# COL4A1 (Collagen alpha-1(IV) chain), Bos taurus

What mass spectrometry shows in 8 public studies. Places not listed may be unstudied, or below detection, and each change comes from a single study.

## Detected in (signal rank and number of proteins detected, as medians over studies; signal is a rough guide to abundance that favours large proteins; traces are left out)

granulosa cells	no. 410 of 4100 (1 study)
testis	no. 530 of 4400 (1 study)
anterior pituitary	no. 600 of 3800 (1 study)
longissimus thoracis muscle	no. 400 of 600 (1 study)
cumulus cells	no. 820 of 2100 (1 study)
rumen epithelium	no. 1600 of 3000 (1 study)
myoblasts	no. 2200 of 4800 (1 study)

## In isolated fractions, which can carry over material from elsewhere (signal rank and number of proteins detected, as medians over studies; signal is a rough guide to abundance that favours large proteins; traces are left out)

ovarian cortex, decellularized extracellular matrix	no. 77 of 1900 (1 study)
ovarian medulla, decellularized extracellular matrix	no. 110 of 2200 (1 study)
endometrium, decellularized extracellular matrix	no. 130 of 1900 (1 study)
oviduct, decellularized extracellular matrix	no. 160 of 2500 (1 study)